Gallus gallus GLO1 Lactoylglutathione lyase

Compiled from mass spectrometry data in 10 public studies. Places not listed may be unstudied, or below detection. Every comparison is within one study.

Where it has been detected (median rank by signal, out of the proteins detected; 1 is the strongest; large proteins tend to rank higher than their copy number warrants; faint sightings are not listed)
- breast muscle — #110 of 1300 (1 study)
- chondrogenic micromass culture — #390 of 5900 (1 study)
- brain — #900 of 6300 (1 study)
- embryonic fibroblasts — #710 of 2300 (1 study)
- bursa of Fabricius (Gallus gallus with Reticuloendotheliosis virus) — #1400 of 5600 (1 study)
- DT40 cells — #1500 of 5100 (2 studies, 1000 to 1900)
- liver — #1800 of 5300 (1 study)
- midbrain — #2000 of 5800 (1 study)

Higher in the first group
- chondrogenic micromass cultures from chicken embryonic limb bud chondroprogenitor cells | day 15 vs day 1 of chondrogenic culture | 3.5× (n=3)
- chondrogenic micromass cultures from chicken embryonic limb bud chondroprogenitor cells | day 6 vs day 1 of chondrogenic culture | 2.8× (n=3)

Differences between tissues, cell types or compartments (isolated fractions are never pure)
- Gallus gallus embryo cells | migrasomes (trypsin) vs cell body | 1.3× lower (n=2)